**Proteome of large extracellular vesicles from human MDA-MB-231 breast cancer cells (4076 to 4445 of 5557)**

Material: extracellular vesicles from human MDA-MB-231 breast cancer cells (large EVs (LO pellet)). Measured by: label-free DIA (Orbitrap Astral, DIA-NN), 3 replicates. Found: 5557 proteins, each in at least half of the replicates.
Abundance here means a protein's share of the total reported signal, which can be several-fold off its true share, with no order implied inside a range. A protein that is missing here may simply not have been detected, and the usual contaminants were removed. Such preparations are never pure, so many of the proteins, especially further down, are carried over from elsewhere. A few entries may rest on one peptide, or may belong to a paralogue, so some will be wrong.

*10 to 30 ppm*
- AAK1 AP2-associated protein kinase 1 | usual location: cell membrane and membrane
- AAMP Angio-associated migratory cell protein | usual location: cell membrane and cytoplasm
- ABCC10 ATP-binding cassette sub-family C member 10 | usual location: cell membrane and basolateral cell membrane
- ABCF2 ATP-binding cassette sub-family F member 2
- ACAP2 Arf-GAP with coiled-coil, ANK repeat and PH domain-containing protein 2 | usual location: cell membrane and endosome membrane
- ACBD5 Acyl-CoA-binding domain-containing protein 5 | usual location: peroxisome
- ACSF2 Medium-chain acyl-CoA ligase ACSF2, mitochondrial | usual location: mitochondrion
- ACSS2 Acetyl-coenzyme A synthetase, cytoplasmic | usual location: cytoplasm and cytosol
- ADAR Double-stranded RNA-specific adenosine deaminase | usual location: cytoplasm and nucleus
- ADGRG6 Adhesion G-protein coupled receptor G6 | usual location: cell membrane
- ADRB2 Beta-2 adrenergic receptor | usual location: cell membrane and early endosome
- AFG1L AFG1-like ATPase | usual location: mitochondrion
- AGFG1 Arf-GAP domain and FG repeat-containing protein 1 | usual location: nucleus and cytoplasmic vesicle
- AKT3 RAC-gamma serine/threonine-protein kinase | usual location: nucleus and cytoplasm
- AMPD1 AMP deaminase 1
- ANGEL2 Protein angel homolog 2
- ANKRD13A Ankyrin repeat domain-containing protein 13A | usual location: cell membrane and late endosome
- ANKRD28 Serine/threonine-protein phosphatase 6 regulatory ankyrin repeat subunit A | usual location: nucleus and nucleoplasm
- AP1S1 AP-1 complex subunit sigma-1A | usual location: Golgi and cytoplasmic vesicle membrane
- AP1S2 AP-1 complex subunit sigma-2 | usual location: Golgi and cytoplasmic vesicle membrane
- APBB2 Amyloid beta precursor protein binding family B member 2 | usual location: endoplasmic reticulum and Golgi
- APH1B Gamma-secretase subunit APH-1B | usual location: membrane
- ARG2 Arginase-2, mitochondrial | usual location: mitochondrion
- ARHGAP23 Rho GTPase-activating protein 23
- ARHGAP35 Rho GTPase-activating protein 35 | usual location: cytoplasm and cytoskeleton
- ARL13B ADP-ribosylation factor-like protein 13B | usual location: cell projection and cilium membrane
- ARL5B ADP-ribosylation factor-like protein 5B
- ATL2 Atlastin-2 | usual location: endoplasmic reticulum
- ATP6V1D V-type proton ATPase subunit D | usual location: membrane and cytoplasmic vesicle
- ATP7A Copper-transporting ATPase 1 | usual location: Golgi and cell membrane
- B3GLCT Beta-1,3-glucosyltransferase | usual location: endoplasmic reticulum
- BABAM1 BRISC and BRCA1-A complex member 1 | usual location: cytoplasm and nucleus
- BACC1 BPTF-associated chromatin complex component 1 | usual location: nucleus
- BAIAP2L1 BAR/IMD domain-containing adapter protein 2-like 1 | usual location: cytoplasm and cytoskeleton
- BAZ1B Tyrosine-protein kinase BAZ1B | usual location: nucleus
- BMP1 Bone morphogenetic protein 1 | usual location: Golgi and secreted
- BOP1 Ribosome biogenesis protein BOP1 | usual location: nucleus and nucleolus
- BTN3A1 Butyrophilin subfamily 3 member A1 | usual location: cell membrane
- C2CD2 C2 domain-containing protein 2 | usual location: membrane
- C2CD5 C2 domain-containing protein 5 | usual location: cytoplasmic vesicle membrane and cytoplasm
- C2orf69 Mitochondrial protein C2orf69 | usual location: mitochondrion
- C6orf136 Uncharacterized protein C6orf136
- CASP6 Caspase-6 | usual location: cytoplasm and nucleus
- CASP8 Caspase-8 | usual location: cytoplasm and nucleus
- CC2D1B Coiled-coil and C2 domain-containing protein 1B | usual location: nucleus
- CCAR1 Cell division cycle and apoptosis regulator protein 1 | usual location: cytoplasm and perinuclear region
- CCDC170 Coiled-coil domain-containing protein 170 | usual location: Golgi
- CCDC88A Girdin | usual location: cell membrane and cytoplasm
- CCM2 Cerebral cavernous malformations 2 protein | usual location: cytoplasm
- CCZ1B Vacuolar fusion protein CCZ1 homolog B | usual location: lysosome
- CDC25C M-phase inducer phosphatase 3 | usual location: nucleus
- CDC5L Cell division cycle 5-like protein | usual location: nucleus and cytoplasm
- CDK5RAP3 CDK5 regulatory subunit-associated protein 3 | usual location: endoplasmic reticulum and cytoplasm
- CDK7 Cyclin-dependent kinase 7 | usual location: nucleus and cytoplasm
- CENPF Centromere protein F | usual location: cytoplasm and perinuclear region
- CEP170 Centrosomal protein of 170 kDa | usual location: cytoplasm and cytoskeleton
- CERS4 Ceramide synthase 4 | usual location: endoplasmic reticulum
- CHERP Calcium homeostasis endoplasmic reticulum protein | usual location: cytoplasm and perinuclear region
- CHKA Choline kinase alpha | usual location: cytoplasm and cytosol
- CHLSN Protein cholesin | usual location: secreted
- CHMP1B Charged multivesicular body protein 1b | usual location: cytoplasm and cytosol
- CISD1 CDGSH iron-sulfur domain-containing protein 1 | usual location: mitochondrion
- CLDN12 Claudin-12 | usual location: cell junction and tight junction
- CMTR1 Cap-specific mRNA (nucleoside-2'-O-)-methyltransferase 1 | usual location: nucleus
- CNBP CCHC-type zinc finger nucleic acid binding protein | usual location: nucleus and cytoplasm
- COG4 Conserved oligomeric Golgi complex subunit 4 | usual location: cytoplasm and cytosol
- COX11 Cytochrome c oxidase assembly protein COX11, mitochondrial | usual location: mitochondrion
- COX14 Cytochrome c oxidase assembly protein COX14 | usual location: mitochondrion
- CPA1 Carboxypeptidase A1 | usual location: secreted
- CPE Carboxypeptidase E | usual location: cytoplasmic vesicle and secretory vesicle
- CPM Carboxypeptidase M | usual location: cell membrane
- CRLS1 Cardiolipin synthase (CMP-forming) | usual location: mitochondrion
- CTNNA2 Catenin alpha-2 | usual location: cell membrane and cytoplasm
- CYB5R4 Cytochrome b5 reductase 4 | usual location: endoplasmic reticulum
- CYP27A1 Sterol 26-hydroxylase, mitochondrial | usual location: mitochondrion
- CYP2S1 Cytochrome P450 2S1 | usual location: endoplasmic reticulum and microsome membrane
- DAB2IP Disabled homolog 2-interacting protein | usual location: cytoplasm and cell membrane
- DAZAP1 DAZ-associated protein 1 | usual location: cytoplasm and nucleus
- DCAF1 DDB1- and CUL4-associated factor 1 | usual location: cytoplasm and nucleus
- DCK Deoxycytidine kinase | usual location: nucleus
- DDX47 Probable ATP-dependent RNA helicase DDX47 | usual location: nucleus and nucleolus
- DES Desmin | usual location: cytoplasm and myofibril
- DLGAP4 Disks large-associated protein 4 | usual location: membrane
- DMAC2L ATP synthase subunit s, mitochondrial | usual location: mitochondrion
- DMBT1 Scavenger receptor cysteine-rich domain-containing protein DMBT1 | usual location: secreted
- DMD Dystrophin | usual location: cell membrane and sarcolemma
- DNAAF5 Dynein axonemal assembly factor 5 | usual location: cytoplasm and dynein axonemal particle
- DTNBP1 Dysbindin | usual location: cytoplasm and cytoplasmic vesicle membrane
- DUSP12 Dual specificity protein phosphatase 12 | usual location: nucleus and cytoplasm
- ECD Protein ecdysoneless homolog | usual location: cytoplasm and nucleus
- EDEM1 ER degradation-enhancing alpha-mannosidase-like protein 1 | usual location: endoplasmic reticulum
- EFCAB14 EF-hand calcium-binding domain-containing protein 14
- EHD3 EH domain-containing protein 3 | usual location: recycling endosome membrane and cell membrane
- EHHADH Peroxisomal bifunctional enzyme | usual location: peroxisome
- EIF2AK2 Interferon-induced, double-stranded RNA-activated protein kinase | usual location: cytoplasm and nucleus
- ELP2 Elongator complex protein 2 | usual location: cytoplasm and nucleus
- EMG1 Ribosomal RNA small subunit methyltransferase NEP1 | usual location: nucleus and nucleolus
- EPB41 Protein 4.1 | usual location: cytoplasm and cytoskeleton
- EPB41L1 Band 4.1-like protein 1 | usual location: cytoplasm and cytoskeleton
- EPG5 Ectopic P granules protein 5 homolog | usual location: cytoplasm and perinuclear region
- ERC1 ELKS/Rab6-interacting/CAST family member 1 | usual location: cytoplasm and cytoskeleton
- EXOC8 Exocyst complex component 8 | usual location: cytoplasm and perinuclear region
- EXOG Nuclease EXOG, mitochondrial | usual location: mitochondrion
- EXOSC5 Exosome complex component RRP46 | usual location: nucleus and nucleolus
- EXOSC7 Exosome complex component RRP42 | usual location: nucleus and nucleolus
- F13A1 Coagulation factor XIII A chain | usual location: cytoplasm and secreted
- F2R Proteinase-activated receptor 1 | usual location: cell membrane
- FASTKD3 FAST kinase domain-containing protein 3, mitochondrial | usual location: mitochondrion
- FBL rRNA 2'-O-methyltransferase fibrillarin | usual location: nucleus and nucleolus
- FKBP5 Peptidyl-prolyl cis-trans isomerase FKBP5 | usual location: cytoplasm and nucleus
- FKBP8 Peptidyl-prolyl cis-trans isomerase FKBP8 | usual location: mitochondrion
- FOXRED2 FAD-dependent oxidoreductase domain-containing protein 2 | usual location: endoplasmic reticulum
- GALNT12 Polypeptide N-acetylgalactosaminyltransferase 12 | usual location: Golgi
- GALNT5 Polypeptide N-acetylgalactosaminyltransferase 5 | usual location: Golgi
- GCDH Glutaryl-CoA dehydrogenase, mitochondrial | usual location: mitochondrion
- GEMIN4 Gem-associated protein 4 | usual location: cytoplasm and nucleus
- GID8 Glucose-induced degradation protein 8 homolog | usual location: cytoplasm and nucleus
- GIT2 ARF GTPase-activating protein GIT2
- GOLGA5 Golgin subfamily A member 5 | usual location: Golgi
- GOLGB1 Golgin subfamily B member 1 | usual location: Golgi
- GPR150 Probable G-protein coupled receptor 150 | usual location: cell membrane
- GTF2F2 General transcription factor IIF subunit 2 | usual location: nucleus
- GTPBP2 GTP-binding protein 2
- HAUS5 HAUS augmin-like complex subunit 5 | usual location: cytoplasm and cytoskeleton
- HDAC1 Histone deacetylase 1 | usual location: nucleus
- HEATR1 HEAT repeat-containing protein 1 | usual location: nucleus and nucleolus
- HECTD4 Probable E3 ubiquitin-protein ligase HECTD4 | usual location: membrane
- HGD Homogentisate 1,2-dioxygenase
- HGH1 Protein HGH1 homolog
- HIP1R Huntingtin-interacting protein 1-related protein | usual location: cytoplasm and perinuclear region
- HKDC1 Hexokinase HKDC1 | usual location: cytoplasm and mitochondrion
- HLA-E HLA class I histocompatibility antigen, alpha chain E | usual location: cell membrane and Golgi
- HMGCL Hydroxymethylglutaryl-CoA lyase, mitochondrial | usual location: mitochondrion and peroxisome
- HNMT Histamine N-methyltransferase | usual location: cytoplasm
- HS1BP3 HCLS1-binding protein 3
- HS3ST1 Heparan sulfate glucosamine 3-O-sulfotransferase 1 | usual location: Golgi
- HTATSF1 17S U2 SnRNP complex component HTATSF1 | usual location: nucleus and chromosome
- HTT Huntingtin | usual location: cytoplasm and nucleus
- IDUA Alpha-L-iduronidase | usual location: lysosome
- ILDR2 Immunoglobulin-like domain-containing receptor 2 | usual location: endoplasmic reticulum and cell junction
- IMP3 U3 small nucleolar ribonucleoprotein protein IMP3 | usual location: nucleus and nucleolus
- IMPDH1 Inosine-5'-monophosphate dehydrogenase 1 | usual location: cytoplasm and nucleus
- INPP5K Inositol polyphosphate 5-phosphatase K | usual location: endoplasmic reticulum and cytoplasm
- INPPL1 Phosphatidylinositol 3,4,5-trisphosphate 5-phosphatase 2 | usual location: cytoplasm and cytosol
- INTS1 Integrator complex subunit 1 | usual location: nucleus
- IRAK1 Interleukin-1 receptor-associated kinase 1 | usual location: cytoplasm and nucleus
- ISCU Iron-sulfur cluster assembly enzyme ISCU | usual location: mitochondrion and cytoplasm
- ITPRIP Inositol 1,4,5-trisphosphate receptor-interacting protein | usual location: cell membrane and nucleus
- ITPRIPL2 Inositol 1,4,5-trisphosphate receptor-interacting protein-like 2 | usual location: membrane
- IWS1 Protein IWS1 homolog | usual location: nucleus
- KBTBD2 Kelch repeat and BTB domain-containing protein 2
- KCTD10 BTB/POZ domain-containing adapter for CUL3-mediated RhoA degradation protein 3 | usual location: nucleus
- KDM1A Lysine-specific histone demethylase 1A | usual location: nucleus and chromosome
- KDM2A Lysine-specific demethylase 2A | usual location: nucleus and nucleoplasm
- KIF11 Kinesin-like protein KIF11 | usual location: cytoplasm and cytoskeleton
- LAMA4 Laminin subunit alpha-4 | usual location: secreted and extracellular space
- LANCL2 LanC-like protein 2 | usual location: nucleus and cytoplasm
- LARP7 La-related protein 7 | usual location: nucleus and nucleoplasm
- LEPROT Leptin receptor gene-related protein | usual location: Golgi and endosome membrane
- LPGAT1 Acyl-CoA:lysophosphatidylglycerol acyltransferase 1 | usual location: endoplasmic reticulum
- LRCH4 Leucine-rich repeat and calponin homology domain-containing protein 4 | usual location: cell membrane
- LRP5 Low-density lipoprotein receptor-related protein 5 | usual location: membrane and endoplasmic reticulum
- LRRC40 Leucine-rich repeat-containing protein 40
- LRSAM1 E3 ubiquitin-protein ligase LRSAM1 | usual location: cytoplasm
- MAPKAP1 Target of rapamycin complex 2 subunit MAPKAP1 | usual location: cell membrane and endoplasmic reticulum
- MARCKSL1 MARCKS-related protein | usual location: cytoplasm and cytoskeleton
- MED6 Mediator of RNA polymerase II transcription subunit 6 | usual location: nucleus
- MEGF9 Multiple epidermal growth factor-like domains protein 9 | usual location: membrane
- MERTK Tyrosine-protein kinase Mer | usual location: cell membrane
- METTL17 Ribosome assembly protein METTL17, mitochondrial | usual location: mitochondrion
- METTL26 Methyltransferase-like 26
- METTL9 Protein-L-histidine N-pros-methyltransferase | usual location: endoplasmic reticulum and mitochondrion
- MICU2 Calcium uptake protein 2, mitochondrial | usual location: mitochondrion
- MOV10 Helicase MOV-10 | usual location: cytoplasm and p-body
- MPI Mannose-6-phosphate isomerase | usual location: cytoplasm
- MPRIP Myosin phosphatase Rho-interacting protein | usual location: cytoplasm and cytoskeleton
- MRPS14 Small ribosomal subunit protein uS14m | usual location: mitochondrion
- MRPS9 Small ribosomal subunit protein uS9m | usual location: mitochondrion
- MTMR1 Phosphatidylinositol-3-phosphate phosphatase MTMR1 | usual location: cell membrane and cytoplasm
- MTX3 Metaxin-3 | usual location: mitochondrion
- MVK Mevalonate kinase | usual location: cytoplasm and peroxisome
- MYORG Myogenesis-regulating glycosidase | usual location: nucleus and endoplasmic reticulum
- NAA10 N-alpha-acetyltransferase 10 | usual location: cytoplasm and nucleus
- NADSYN1 Glutamine-dependent NAD(+) synthetase
- NAE1 NEDD8-activating enzyme E1 regulatory subunit | usual location: cell membrane
- NBR1 Next to BRCA1 gene 1 protein | usual location: cytoplasm and cytoplasmic vesicle
- NCBP2AS2 Protein NCBP2AS2
- NCDN Neurochondrin | usual location: cytoplasm and cytosol
- NDUFA7 NADH dehydrogenase [ubiquinone] 1 alpha subcomplex subunit 7 | usual location: mitochondrion
- NDUFS6 NADH dehydrogenase [ubiquinone] iron-sulfur protein 6, mitochondrial | usual location: mitochondrion
- NECTIN3 Nectin-3 | usual location: cell membrane and postsynaptic cell membrane
- NFX1 Transcriptional repressor NF-X1 | usual location: nucleus
- NIFK MKI67 FHA domain-interacting nucleolar phosphoprotein | usual location: nucleus and nucleolus
- NLRC3 NLR family CARD domain-containing protein 3 | usual location: cytoplasm
- NOL11 Nucleolar protein 11 | usual location: nucleus and nucleolus
- NSUN2 RNA cytosine C(5)-methyltransferase NSUN2 | usual location: nucleus and nucleolus
- NT5DC1 5'-nucleotidase domain-containing protein 1
- NUF2 Kinetochore protein Nuf2 | usual location: nucleus and chromosome
- NUP62 Nuclear pore glycoprotein p62 | usual location: nucleus and nuclear pore complex
- NUP98 Nuclear pore complex protein Nup98-Nup96 | usual location: nucleus and nuclear pore complex
- NXN Nucleoredoxin | usual location: cytoplasm and cytosol
- P3H2 Prolyl 3-hydroxylase 2 | usual location: endoplasmic reticulum and sarcoplasmic reticulum
- PANK2 Pantothenate kinase 2, mitochondrial | usual location: mitochondrion and nucleus
- PAPOLA Poly(A) polymerase alpha | usual location: cytoplasm and nucleus
- PARG Poly(ADP-ribose) glycohydrolase | usual location: nucleus and cytoplasm
- PCNX3 Pecanex-like protein 3 | usual location: membrane
- PDCD4 Programmed cell death protein 4 | usual location: nucleus and cytoplasm
- PDS5A Sister chromatid cohesion protein PDS5 homolog A | usual location: nucleus
- PEX16 Peroxisomal membrane protein PEX16 | usual location: peroxisome
- PEX5 Peroxisomal targeting signal 1 receptor | usual location: cytoplasm and cytosol
- PGM2L1 Glucose 1,6-bisphosphate synthase | usual location: cytoplasm and cytosol
- PHLDB2 Pleckstrin homology-like domain family B member 2 | usual location: cytoplasm and cell cortex
- PIK3R2 Phosphatidylinositol 3-kinase regulatory subunit beta
- PIK3R4 Phosphoinositide 3-kinase regulatory subunit 4 | usual location: late endosome and cytoplasmic vesicle
- PIP4K2C Phosphatidylinositol 5-phosphate 4-kinase type-2 gamma | usual location: endoplasmic reticulum and cytoplasm
- PLEKHB2 Pleckstrin homology domain-containing family B member 2 | usual location: recycling endosome membrane
- PLEKHF1 Pleckstrin homology domain-containing family F member 1 | usual location: nucleus and cytoplasm
- PM20D2 Xaa-Arg dipeptidase
- PMAIP1 Phorbol-12-myristate-13-acetate-induced protein 1 | usual location: mitochondrion
- PML Protein PML | usual location: nucleus and nucleoplasm
- PON3 Serum paraoxonase/lactonase 3 | usual location: secreted and extracellular space
- PPP2R5A Serine/threonine-protein phosphatase 2A 56 kDa regulatory subunit alpha isoform | usual location: cytoplasm and nucleus
- PPWD1 Peptidylprolyl isomerase domain and WD repeat-containing protein 1 | usual location: nucleus
- PRKCI Protein kinase C iota type | usual location: cytoplasm and membrane
- PRORP Mitochondrial ribonuclease P catalytic subunit | usual location: mitochondrion
- PRPF3 U4/U6 small nuclear ribonucleoprotein Prp3 | usual location: nucleus
- PRPF31 U4/U6 small nuclear ribonucleoprotein Prp31 | usual location: nucleus and cajal body
- PRTFDC1 Phosphoribosyltransferase domain-containing protein 1
- PTCD1 Pentatricopeptide repeat-containing protein 1, mitochondrial | usual location: mitochondrion
- PTPRS Receptor-type tyrosine-protein phosphatase S | usual location: cell membrane and cell projection
- PUS7 Pseudouridylate synthase 7 homolog | usual location: nucleus
- PXN Paxillin | usual location: cytoplasm and cytoskeleton
- RABL6 Rab-like protein 6 | usual location: cytoplasm and nucleus
- RANBP2 E3 SUMO-protein ligase RanBP2 | usual location: nucleus and nuclear pore complex
- RASA1 Ras GTPase-activating protein 1 | usual location: cytoplasm
- RASA2 Ras GTPase-activating protein 2 | usual location: cytoplasm and perinuclear region
- RBM5 RNA-binding protein 5 | usual location: nucleus
- RELCH RAB11-binding protein RELCH | usual location: recycling endosome and Golgi
- REPS1 RalBP1-associated Eps domain-containing protein 1 | usual location: membrane and clathrin-coated pit
- RFC2 Replication factor C subunit 2 | usual location: nucleus
- RIGI Antiviral innate immune response receptor RIG-I | usual location: cytoplasm and cell projection
- RIOX1 Ribosomal oxygenase 1 | usual location: nucleus and nucleolus
- RIPK1 Receptor-interacting serine/threonine-protein kinase 1 | usual location: cytoplasm and cell membrane
- RND3 Rho-related GTP-binding protein RhoE | usual location: Golgi
- RNF13 E3 ubiquitin-protein ligase RNF13 | usual location: endoplasmic reticulum and late endosome membrane
- RNF40 E3 ubiquitin-protein ligase BRE1B | usual location: nucleus
- RPUSD3 Mitochondrial mRNA pseudouridine synthase RPUSD3 | usual location: mitochondrion
- S1PR2 Sphingosine 1-phosphate receptor 2 | usual location: cell membrane
- SART1 U4/U6.U5 tri-snRNP-associated protein 1 | usual location: nucleus
- SBF1 Myotubularin-related protein 5 | usual location: cytoplasm and perinuclear region
- SETD7 Histone-lysine N-methyltransferase SETD7 | usual location: nucleus and chromosome
- SFT2D3 Vesicle transport protein SFT2C | usual location: membrane
- SFXN5 Sideroflexin-5 | usual location: mitochondrion
- SIRT2 NAD-dependent protein deacetylase sirtuin-2 | usual location: nucleus and cytoplasm
- SIRT6 NAD-dependent protein deacylase sirtuin-6 | usual location: nucleus and chromosome
- SLC18B1 MFS-type transporter SLC18B1 | usual location: cytoplasmic vesicle and secretory vesicle membrane
- SLC25A14 Brain mitochondrial carrier protein 1 | usual location: mitochondrion
- SLC25A28 Mitoferrin-2 | usual location: mitochondrion
- SLC25A39 Mitochondrial glutathione transporter SLC25A39 | usual location: mitochondrion
- SLC25A51 Mitochondrial nicotinamide adenine dinucleotide transporter SLC25A51 | usual location: mitochondrion
- SLC2A13 Proton myo-inositol cotransporter | usual location: cell membrane
- SLC35A1 CMP-sialic acid transporter | usual location: Golgi
- SLC6A8 Sodium- and chloride-dependent creatine transporter 1 | usual location: cell membrane and apical cell membrane
- SMARCA5 SWI/SNF-related matrix-associated actin-dependent regulator of chromatin subfamily A member 5 | usual location: nucleus and chromosome
- SMG6 Telomerase-binding protein EST1A | usual location: nucleus and nucleolus
- SMIM10L1 Small integral membrane protein 10-like protein 1
- SRGAP1 SLIT-ROBO Rho GTPase-activating protein 1
- SRP19 Signal recognition particle 19 kDa protein | usual location: cytoplasm and nucleus
- SSNA1 Microtubule nucleation factor SSNA1 | usual location: nucleus and cytoplasm
- STAG1 Cohesin subunit SA-1 | usual location: nucleus and chromosome
- STAU1 Double-stranded RNA-binding protein Staufen homolog 1 | usual location: cytoplasm and rough endoplasmic reticulum
- STK25 Serine/threonine-protein kinase 25 | usual location: cytoplasm and Golgi
- STK39 STE20/SPS1-related proline-alanine-rich protein kinase | usual location: cytoplasm and nucleus
- STXBP5 Syntaxin-binding protein 5 | usual location: cytoplasm and cell membrane
- SVIL Supervillin | usual location: cell membrane and cytoplasm
- TACC1 Transforming acidic coiled-coil-containing protein 1 | usual location: cytoplasm and nucleus
- TANC1 Protein TANC1 | usual location: postsynaptic density
- TBC1D10B TBC1 domain family member 10B | usual location: cytoplasm and cell membrane
- TBC1D17 TBC1 domain family member 17 | usual location: cytoplasmic vesicle and autophagosome
- TCERG1 Transcription elongation regulator 1 | usual location: nucleus
- TEX2 Testis-expressed protein 2 | usual location: endoplasmic reticulum and nucleus
- TLR2 Toll-like receptor 2 | usual location: membrane and cytoplasmic vesicle
- TMC8 Transmembrane channel-like protein 8 | usual location: endoplasmic reticulum and Golgi
- TMED8 Protein TMED8
- TMEM115 Transmembrane protein 115 | usual location: Golgi
- TMEM184C Transmembrane protein 184C | usual location: membrane
- TMEM200B Transmembrane protein 200B | usual location: membrane
- TMEM254 Transmembrane protein 254 | usual location: membrane
- TMSB10 Thymosin beta-10 | usual location: cytoplasm and cytoskeleton
- TMUB2 Transmembrane and ubiquitin-like domain-containing protein 2 | usual location: membrane
- TNFRSF21 Tumor necrosis factor receptor superfamily member 21 | usual location: cell membrane
- TOM1L2 TOM1-like protein 2
- TOP3A DNA topoisomerase 3-alpha | usual location: mitochondrion
- TP53I3 Quinone oxidoreductase PIG3
- TRA2A Transformer-2 protein homolog alpha | usual location: nucleus
- TRIM13 E3 ubiquitin-protein ligase TRIM13 | usual location: endoplasmic reticulum
- TRIM32 E3 ubiquitin-protein ligase TRIM32 | usual location: cytoplasm and mitochondrion
- TRIP12 E3 ubiquitin-protein ligase TRIP12 | usual location: nucleus and nucleoplasm
- TRMU Mitochondrial tRNA-specific 2-thiouridylase 1 | usual location: mitochondrion
- TRUB2 Pseudouridylate synthase TRUB2, mitochondrial | usual location: mitochondrion
- TSPAN15 Tetraspanin-15 | usual location: cell membrane and late endosome membrane
- TTC38 Tetratricopeptide repeat protein 38
- TTC39C Tetratricopeptide repeat protein 39C
- TTC7B Tetratricopeptide repeat protein 7B | usual location: cytoplasm and cytosol
- TUBA8 Tubulin alpha-8 chain | usual location: cytoplasm and cytoskeleton
- TUBAL3 Tubulin alpha chain-like 3 | usual location: cytoplasm and cytoskeleton
- UBE2S Ubiquitin-conjugating enzyme E2 S
- UBR5 E3 ubiquitin-protein ligase UBR5 | usual location: nucleus and cytoplasm
- UBXN1 UBX domain-containing protein 1 | usual location: cytoplasm
- UGGT2 UDP-glucose:glycoprotein glucosyltransferase 2 | usual location: endoplasmic reticulum
- UNG Uracil-DNA glycosylase | usual location: mitochondrion and nucleus
- UQCC4 Ubiquinol-cytochrome c reductase complex assembly factor 4 | usual location: mitochondrion
- USE1 Vesicle transport protein USE1 | usual location: endoplasmic reticulum
- USP47 Ubiquitin carboxyl-terminal hydrolase 47 | usual location: cytoplasm
- UTP25 U3 small nucleolar RNA-associated protein 25 homolog | usual location: nucleus and nucleolus
- VAMP4 Vesicle-associated membrane protein 4 | usual location: Golgi
- VPS18 Vacuolar protein sorting-associated protein 18 homolog | usual location: late endosome membrane and lysosome
- VPS52 Vacuolar protein sorting-associated protein 52 homolog | usual location: Golgi and endosome membrane
- WDFY1 WD repeat and FYVE domain-containing protein 1 | usual location: early endosome
- WDR12 Ribosome biogenesis protein WDR12 | usual location: nucleus and nucleolus
- WDR6 tRNA (34-2'-O)-methyltransferase regulator WDR6 | usual location: cytoplasm
- WDR70 WD repeat-containing protein 70
- WNT5B Protein Wnt-5b | usual location: secreted and extracellular space
- YIF1B Protein YIF1B | usual location: endoplasmic reticulum and Golgi
- YTHDC2 3'-5' RNA helicase YTHDC2 | usual location: cytoplasm and perinuclear region
- ZDHHC9 Palmitoyltransferase ZDHHC9 | usual location: endoplasmic reticulum and Golgi

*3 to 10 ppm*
- AAR2 Protein AAR2 homolog
- AASS Alpha-aminoadipic semialdehyde synthase, mitochondrial | usual location: mitochondrion
- AKR1B10 Aldo-keto reductase family 1 member B10 | usual location: lysosome and secreted
- ARHGEF17 Rho guanine nucleotide exchange factor 17
- ASAP2 Arf-GAP with SH3 domain, ANK repeat and PH domain-containing protein 2 | usual location: cytoplasm and Golgi
- BLTP1 Bridge-like lipid transfer protein family member 1 | usual location: cell membrane and endoplasmic reticulum
- CAMK2G Calcium/calmodulin-dependent protein kinase type II subunit gamma | usual location: sarcoplasmic reticulum membrane
- CDK5RAP1 Mitochondrial tRNA methylthiotransferase CDK5RAP1 | usual location: mitochondrion
- CEBPZ CCAAT/enhancer-binding protein zeta | usual location: nucleus
- CERT1 Ceramide transfer protein | usual location: cytoplasm and Golgi
- CSDE1 Cold shock domain-containing protein E1 | usual location: cytoplasm and stress granule
- DGUOK Deoxyguanosine kinase, mitochondrial | usual location: mitochondrion
- FNDC3B Fibronectin type III domain-containing protein 3B | usual location: membrane
- HELZ2 3'-5' exoribonuclease HELZ2 | usual location: cytoplasm
- IFT25 Intraflagellar transport protein 25 homolog | usual location: cell projection and cilium
- IGFBP4 Insulin-like growth factor-binding protein 4 | usual location: secreted
- LIPH Lipase member H | usual location: secreted and cell membrane
- MRPS6 Small ribosomal subunit protein bS6m | usual location: mitochondrion
- NAGS N-acetylglutamate synthase, mitochondrial | usual location: mitochondrion
- NCKIPSD NCK-interacting protein with SH3 domain | usual location: nucleus
- NMD3 60S ribosomal export protein NMD3 | usual location: cytoplasm and nucleus
- PAAF1 Proteasomal ATPase-associated factor 1
- PAF1 RNA polymerase II-associated factor 1 homolog | usual location: nucleus
- PCDHB13 Protocadherin beta-13 | usual location: cell membrane
- PIGG GPI ethanolamine phosphate transferase 2, catalytic subunit | usual location: endoplasmic reticulum
- PIK3CB Phosphatidylinositol 4,5-bisphosphate 3-kinase catalytic subunit beta isoform | usual location: cytoplasm and nucleus
- POLD1 DNA polymerase delta catalytic subunit | usual location: nucleus
- PRIM1 DNA primase small subunit
- PRKCZ Protein kinase C zeta type | usual location: cytoplasm and endosome
- PRPS1 Ribose-phosphate pyrophosphokinase 1
- PRR5L Proline-rich protein 5-like
- PTGR2 Prostaglandin reductase 2 | usual location: cytoplasm
- RAB27B Ras-related protein Rab-27B | usual location: membrane and late endosome
- RHOF Rho-related GTP-binding protein RhoF | usual location: cell membrane and cytoplasm
- RTN2 Reticulon-2 | usual location: endoplasmic reticulum and sarcoplasmic reticulum membrane
- RTN4IP1 NAD(P)H oxidoreductase RTN4IP1, mitochondrial | usual location: mitochondrion
- SBNO1 Protein strawberry notch homolog 1 | usual location: nucleus
- SLC25A36 Solute carrier family 25 member 36 | usual location: mitochondrion
- TBC1D24 TBC1 domain family member 24 | usual location: cell membrane and cytoplasm
- TBC1D9B TBC1 domain family member 9B | usual location: membrane
- TXN2 Thioredoxin, mitochondrial | usual location: mitochondrion
- TYK2 Non-receptor tyrosine-protein kinase TYK2
- WDR5 WD repeat-containing protein 5 | usual location: nucleus
- ZDHHC18 Palmitoyltransferase ZDHHC18 | usual location: Golgi